Saccharomyces cerevisiae MRH4 – ATP-dependent RNA helicase MRH4, mitochondrial

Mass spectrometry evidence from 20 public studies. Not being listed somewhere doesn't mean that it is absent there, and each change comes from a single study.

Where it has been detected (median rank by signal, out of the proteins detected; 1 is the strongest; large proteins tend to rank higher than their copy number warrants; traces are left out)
  cultured cells: no. 2200 of 3800 (15 studies, middle half 1900 to 2500)

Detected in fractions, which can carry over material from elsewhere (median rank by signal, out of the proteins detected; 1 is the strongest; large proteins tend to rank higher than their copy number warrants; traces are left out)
  cultured cells, mitochondria: no. 550 of 2800 (3 studies, 170 to 1100)
  cultured cells, 3,000 g pellet: no. 1100 of 3900 (1 study)
  cultured cells, 1,000 g pellet: no. 1200 of 3900 (1 study)

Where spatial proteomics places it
  mitochondrion: yeast cells

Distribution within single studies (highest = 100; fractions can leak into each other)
  fractions of cultured cells: 3,000 g pellet 100, 1,000 g pellet 81, 6,000 g pellet 26

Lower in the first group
  desiccated and rehydrated soluble fraction vs total lysate, in clarified lysate of Saccharomyces cerevisiae BY4742 cells from log-phase culture: 1.6× (n=3)
  prior heat shock vs no heat shock, 1 h glucose starvation, in haploid Saccharomyces cerevisiae cells grown in SCD medium: 1.6× (n=4)